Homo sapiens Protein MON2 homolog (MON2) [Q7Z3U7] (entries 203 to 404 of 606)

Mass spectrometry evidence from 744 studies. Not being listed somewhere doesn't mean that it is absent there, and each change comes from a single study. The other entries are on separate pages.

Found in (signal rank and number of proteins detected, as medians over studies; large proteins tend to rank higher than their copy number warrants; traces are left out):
- pericytes (Homo sapiens with Severe acute respiratory syndrome coronavirus 2)  rank 2500 of 6500 (1 study)
- head and neck squamous cell carcinoma tumor  rank 3000 of 9200 (1 study)
- BT-474 cells  rank 2400 of 5800 (4 studies, 550 to 2700)
- NB1 cells  rank 2900 of 8300 (2 studies, 2700 to 3100)
- DLD-1 cells  rank 2600 of 6600 (5 studies, 1700 to 4400)
- HPAF-II cells  rank 2200 of 4900 (1 study)
- retinal pigment epithelium  rank 2700 of 7100 (1 study)
- lung tumor  rank 2600 of 6800 (2 studies, 1200 to 4100)
- MDA-MB-468 cells  rank 2600 of 6700 (3 studies, 720 to 2900)
- gingival fibroblasts (Homo sapiens with Human alphaherpesvirus 1)  rank 2300 of 5200 (1 study)
- iPSC-derived myoblasts  rank 2400 of 5700 (1 study)
- pancreatic neuroendocrine neoplasm  rank 2700 of 7000 (1 study)
- embryoid bodies  rank 2800 of 7200 (1 study)
- UPMM2 cells  rank 1800 of 3000 (1 study)
- HUVEC  rank 2600 of 6500 (5 studies, 1600 to 4000)
- RT-112 cells  rank 1600 of 2600 (1 study)
- MDA-MB-231 cells  rank 2400 of 5700 (19 studies, middle half 1800 to 2700)
- cerebral organoids  rank 2800 of 7500 (3 studies, 2700 to 4400)
- patient-derived tumoroids  rank 2700 of 6600 (1 study)
- skin fibroblasts  rank 2100 of 4100 (5 studies, 950 to 3100)
- THP-1 cells (Homo sapiens with Semliki Forest virus)  rank 2300 of 4900 (1 study)
- ARPE-19 cells  rank 2600 of 6600 (2 studies, 2000 to 3300)
- H1299 cells  rank 2800 of 7300 (3 studies, 1800 to 4300)
- hepatocyte-like cells  rank 1900 of 3300 (1 study)
- H226 cells  rank 1800 of 3100 (1 study)
- U1 cells (Homo sapiens with Human immunodeficiency virus 1)  rank 2600 of 6400 (1 study)
- A431 cells  rank 2900 of 8000 (2 studies, 1200 to 4600)
- brain  rank 2300 of 5100 (3 studies, 2100 to 2500)
- U2OS cells  rank 2700 of 6700 (12 studies, middle half 2200 to 3000)
- HFF-1 cells  rank 2400 of 5400 (3 studies, 1800 to 2500)
- platelets  rank 2000 of 3500 (4 studies, 1600 to 2200)
- GSC456 glioblastoma stem cells  rank 2800 of 7000 (1 study)
- HEK293T cells  rank 2600 of 6200 (31 studies, middle half 2000 to 3100)
- UPMD2 cells  rank 1900 of 3200 (1 study)
- MOLM-13 cells  rank 2900 of 7600 (2 studies, 2800 to 3000)
- iPSC-derived neurons  rank 2900 of 7500 (4 studies, 2200 to 4100)
- HT-1080 cells  rank 2700 of 6600 (4 studies, 2200 to 3300)
- HaCaT cells  rank 3100 of 8400 (3 studies, 2900 to 3100)
- cultured adipocytes  rank 2600 of 6000 (1 study)
- medulloblastoma  rank 3000 of 7700 (2 studies, 2500 to 3400)
- RC-K8 cells  rank 3000 of 7800 (1 study)
- 451Lu cells  rank 2100 of 4000 (1 study)
- BT40 cells  rank 2300 of 4600 (1 study)
- Ramos cells  rank 2800 of 6600 (3 studies, 2400 to 3200)
- MCF10A cells  rank 2900 of 7300 (4 studies, 910 to 3200)
- entorhinal cortex  rank 2400 of 4800 (1 study)
- HaCaT cells (Homo sapiens with Human alphaherpesvirus 1)  rank 2800 of 6600 (1 study)
- intrahepatic cholangiocarcinoma cell lines  rank 1800 of 2700 (1 study)
- OVCAR-8 cells  rank 2700 of 6300 (2 studies, 2400 to 3100)
- Flp-In T-REx 293 cells  rank 3100 of 8300 (1 study)
- intestinal epithelial cell monolayers  rank 2600 of 5500 (1 study)
- hepatocytes  rank 2200 of 4100 (5 studies, 1900 to 2300)
- MM.1S cells  rank 2900 of 6800 (5 studies, 1200 to 3900)
- skin organoid epidermis  rank 2900 of 7100 (1 study)
- AC16 cells  rank 2800 of 6500 (2 studies, 2600 to 3100)
- RS4;11 cells  rank 2700 of 5800 (1 study)
- macrophages  rank 2200 of 3900 (1 study)
- UT-7 cells  rank 2700 of 5900 (1 study)
- PeTa cells  rank 2100 of 3700 (1 study)
- breast tumor  rank 2500 of 4900 (3 studies, 2400 to 3300)
- premotor cortex  rank 2200 of 3700 (1 study)
- HEK293T cells (Homo sapiens with Severe acute respiratory syndrome coronavirus 2)  rank 2600 of 5200 (1 study)
- THP-1 cells  rank 2800 of 6000 (9 studies, middle half 2400 to 3100)
- ES-2 cells  rank 2500 of 4800 (1 study)
- SH-SY5Y cells  rank 3100 of 7500 (12 studies, middle half 2600 to 3700)
- iPSC-derived microglia  rank 2900 of 6700 (2 studies, 2000 to 3900)
- HLE-B3 cells  rank 2400 of 4600 (1 study)
- dental pulp stem cells  rank 2400 of 4400 (1 study)
- BT-20 cells  rank 3200 of 8100 (1 study)
- embryonic stem cells  rank 3200 of 8100 (4 studies, 1400 to 4500)
- LM3 cells  rank 2600 of 5300 (1 study)
- colon goblet cells  rank 3000 of 6800 (1 study)
- NT2-D1 cells  rank 2500 of 5000 (1 study)
- SET-2 cells  rank 2800 of 5900 (1 study)
- lung adenocarcinoma cells  rank 3000 of 7100 (2 studies, 2900 to 3200)
- pancreatic stroma  rank 2600 of 5300 (1 study)
- SCaBER cells  rank 2700 of 5400 (1 study)
- colorectal tumor  rank 3300 of 8000 (2 studies, 3000 to 3600)
- skeletal muscle myotubes  rank 2100 of 3300 (1 study)
- MelJuSo cells  rank 3000 of 6700 (1 study)
- HEL92.1.7 cells  rank 2800 of 5800 (1 study)
- Panc-1 cells  rank 3000 of 6600 (5 studies, 1100 to 4700)
- DAOY cells  rank 2800 of 5900 (2 studies, 2000 to 3600)
- prostate cancer organoids  rank 3100 of 7100 (1 study)
- HepG2 cells  rank 3200 of 7700 (13 studies, middle half 2700 to 3800)
- SK-MEL-28 cells  rank 3800 of 11000 (1 study)
- SK-N-BE(2) cells (Homo sapiens with Human alphaherpesvirus 3)  rank 2800 of 5600 (1 study)
- dermal fibroblasts  rank 2900 of 6100 (4 studies, 2400 to 3800)
- K562 cells  rank 3000 of 6500 (18 studies, middle half 2200 to 3500)
- Kasumi-1 cells  rank 2500 of 4500 (3 studies, 1900 to 3000)
- CA1 region of hippocampus  rank 2700 of 5300 (1 study)
- brainstem  rank 2300 of 4000 (1 study)
- Caco-2 cells (Homo sapiens with Severe acute respiratory syndrome coronavirus 2)  rank 2900 of 6300 (2 studies, 2900 to 3000)
- DU145 cells  rank 2900 of 6200 (2 studies, 2300 to 3500)
- NIH:OVCAR-3 cells  rank 2600 of 4900 (1 study)
- cerebral cortex  rank 2800 of 5500 (4 studies, 2600 to 3000)
- IMR-90 cells  rank 3200 of 7500 (1 study)
- MV4-11 cells  rank 3100 of 7000 (4 studies, 3000 to 4600)
- trophoblast stem cells  rank 2700 of 5200 (2 studies, 2500 to 2900)
- SNU-387 cells  rank 2900 of 6300 (2 studies, 2400 to 3500)
- brain microvascular endothelial cells  rank 2700 of 5100 (4 studies, 2400 to 5300)
- enteroids  rank 3000 of 6300 (1 study)
- DKFZ-BT66 cells  rank 2800 of 5700 (1 study)
- NCI-H292 cells  rank 2900 of 6000 (1 study)
- iPSC-derived cardiomyocytes  rank 3500 of 8800 (2 studies, 2100 to 4900)
- anterior lens capsule  rank 2800 of 5500 (1 study)
- kidney  rank 2700 of 5200 (2 studies, 1500 to 3900)
- pancreatic cancer cells  rank 3200 of 7000 (2 studies, 2200 to 4100)
- skin  rank 2600 of 4800 (3 studies, 2400 to 3300)
- SD-1 cells  rank 2900 of 5700 (1 study)
- neural stem cells  rank 3500 of 8400 (2 studies, 3100 to 3800)
- HMy2.C1R cells  rank 3300 of 7700 (1 study)
- 2-cell embryo  rank 3000 of 6100 (1 study)
- Tig120 fibroblasts  rank 2200 of 3500 (1 study)
- HEK293A cells  rank 2500 of 4400 (1 study)
- umbilical vein endothelial cells  rank 2900 of 5900 (3 studies, 340 to 3400)
- induced pluripotent stem cells  rank 3400 of 7800 (12 studies, middle half 3000 to 4000)
- EA.hy926 cells  rank 3400 of 7900 (2 studies, 3200 to 3600)
- CaOV3 cells  rank 2700 of 5000 (1 study)
- iPSC-derived endothelial cells  rank 3100 of 6700 (1 study)
- blood outgrowth endothelial cells  rank 3500 of 8300 (1 study)
- U251 cells  rank 3100 of 6600 (2 studies, 3000 to 3300)
- JSQ-3 cells  rank 2200 of 3300 (1 study)
- intestinal organoid monolayers (Homo sapiens with microbial community)  rank 3100 of 6300 (1 study)
- Purkinje cells  rank 2200 of 3400 (1 study)
- brain endothelial cells  rank 3600 of 8500 (1 study)
- monocyte-derived macrophages  rank 2900 of 5800 (2 studies, 2700 to 3200)
- MIA PaCa-2 cells  rank 3000 of 6100 (7 studies, 1400 to 3700)
- OVSAHO cells  rank 2700 of 5000 (1 study)
- HMC3 cells  rank 3500 of 8100 (2 studies, 2200 to 4700)
- EOL-1 cells  rank 3000 of 5900 (1 study)
- urothelial tumor cells  rank 2400 of 3700 (1 study)
- MM6 cells  rank 3000 of 5900 (1 study)
- PLB-985 cells  rank 3000 of 5900 (1 study)
- PL-21 cells  rank 2900 of 5700 (1 study)
- SK-N-BE(2) cells  rank 3100 of 6600 (2 studies, 3100 to 3200)
- granulosa cells  rank 2600 of 4600 (3 studies, 2000 to 2700)
- EGI-1 cells  rank 3000 of 5800 (1 study)
- aortic endothelial cells  rank 3600 of 8600 (1 study)
- HCT-15 cells  rank 2900 of 5400 (1 study)
- iPSC-derived astrocytes  rank 3200 of 6900 (3 studies, 3100 to 3400)
- AMO-1 cells  rank 2800 of 5300 (1 study)
- valve interstitial cells  rank 3400 of 7600 (1 study)
- SQ20B cells  rank 2200 of 3200 (1 study)
- SW1463 cells  rank 3600 of 8600 (1 study)
- cancer cell lines  rank 3300 of 6900 (2 studies, 1600 to 4900)
- hepatocyte spheroids  rank 2400 of 3700 (1 study)
- LX-2 cells  rank 3400 of 7300 (2 studies, 3200 to 3500)
- liver endothelial cells  rank 3600 of 8400 (1 study)
- HL-60 cells  rank 3000 of 5700 (3 studies, 2900 to 3300)
- craniopharyngioma  rank 2400 of 3600 (1 study)
- HCT116 cells  rank 3200 of 6700 (16 studies, middle half 2600 to 3800)
- SIG-M5 cells  rank 3000 of 5800 (1 study)
- Calu-3 cells  rank 3400 of 7400 (2 studies, 3000 to 3800)
- bronchial epithelial cells (Homo sapiens with Severe acute respiratory syndrome coronavirus 2)  rank 2900 of 5400 (1 study)
- cerebellum  rank 2400 of 3800 (3 studies, 2000 to 2700)
- A549-ACE2 cells (Homo sapiens with Severe acute respiratory syndrome coronavirus 2)  rank 3000 of 5700 (3 studies, 2100 to 3500)
- kidney endothelial cells  rank 3700 of 8500 (1 study)
- breast  rank 3200 of 6600 (2 studies, 3000 to 3500)
- colon  rank 2700 of 4600 (4 studies, 2600 to 3900)
- MDA-MB-415 cells  rank 2500 of 4000 (1 study)
- pheochromocytoma cells  rank 2400 of 3600 (1 study)
- OVCAR-3 cells  rank 3700 of 8700 (2 studies, 2700 to 4700)
- Mono-Mac-6 cells  rank 3100 of 6000 (1 study)
- A549-ACE2 cells  rank 3000 of 5700 (3 studies, 2300 to 3400)
- BE(2)-C cells  rank 3500 of 7400 (1 study)
- fibroblasts (Homo sapiens with Human betaherpesvirus 5)  rank 3300 of 6900 (1 study)
- NBL-S cells  rank 2500 of 3900 (1 study)
- N/TERT keratinocytes  rank 2800 of 4700 (1 study)
- H460 cells  rank 3300 of 6500 (1 study)
- parietal cortex  rank 2500 of 3700 (1 study)
- SK-MEL-2 cells  rank 3300 of 6600 (1 study)
- KURAMOCHI cells  rank 2900 of 5100 (1 study)
- coronary artery smooth muscle cells  rank 2500 of 3800 (1 study)
- IGROV1 cells  rank 2900 of 5200 (1 study)
- KYSE-270 cells  rank 3700 of 8300 (1 study)
- lung endothelial cells  rank 3800 of 8500 (1 study)
- NLF cells  rank 2400 of 3600 (1 study)
- pancreatic duct-like organoids  rank 2900 of 5000 (2 studies, 2000 to 3800)
- colon organoids  rank 3000 of 5400 (2 studies, 1300 to 4700)
- bronchial epithelial cells  rank 3000 of 5500 (1 study)
- metastatic pancreatic ductal adenocarcinoma tumor  rank 3400 of 7000 (1 study)
- KGN cells  rank 2800 of 4600 (2 studies, 2200 to 3300)
- Jurkat cells  rank 3400 of 6800 (9 studies, middle half 2800 to 3800)
- LPS141 cells  rank 3300 of 6600 (1 study)
- HBEC3-KT cells  rank 2800 of 4600 (1 study)
- neutrophils  rank 2600 of 4100 (2 studies, 2100 to 3200)
- H4 neuroglioma cells  rank 2400 of 3500 (1 study)
- hippocampus  rank 2900 of 5000 (2 studies, 2700 to 3100)
- prostate cancer cells  rank 4100 of 9600 (1 study)
- OCI-AML3 cells  rank 3200 of 6000 (1 study)
- ovarian tumor  rank 3600 of 7300 (3 studies, 3000 to 3700)
- liver  rank 3000 of 5200 (10 studies, middle half 2300 to 3400)
- cardiac endothelial cells  rank 3800 of 8400 (1 study)
- bronchial epithelial cells (Homo sapiens with Severe acute respiratory syndrome-related coronavirus)  rank 3100 of 5400 (1 study)
- AsPC-1 cells  rank 3400 of 6700 (1 study)
- ME-1 cells  rank 3200 of 5800 (1 study)
- NCI-H2030 cells  rank 3200 of 5600 (2 studies, 2800 to 3500)
- OCI-AML5 cells  rank 3200 of 5900 (1 study)
- Capan-2 cells  rank 3000 of 4900 (1 study)
- RCC4 cells  rank 3400 of 6300 (1 study)
- transplanted colon organoids  rank 3500 of 6700 (1 study)